Title: Toxoplasma gondii TGGT1_262690 – ribosomal protein RPL27

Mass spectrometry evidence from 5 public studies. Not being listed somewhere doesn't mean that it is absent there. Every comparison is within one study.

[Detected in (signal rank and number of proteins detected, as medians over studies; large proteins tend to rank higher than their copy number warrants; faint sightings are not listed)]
tachyzoites	#210 of 4400 (3 studies, 160 to 660)
cultured cells	#160 of 2600 (1 study)

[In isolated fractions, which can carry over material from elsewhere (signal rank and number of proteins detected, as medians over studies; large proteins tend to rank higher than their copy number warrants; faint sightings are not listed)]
tachyzoites, cytoskeleton	#230 of 980 (1 study)

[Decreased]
iron depletion (deferoxamine) vs control, in Toxoplasma gondii GT1 tachyzoites purified from infected human foreskin fibroblast cultures: 1.5x (n=3)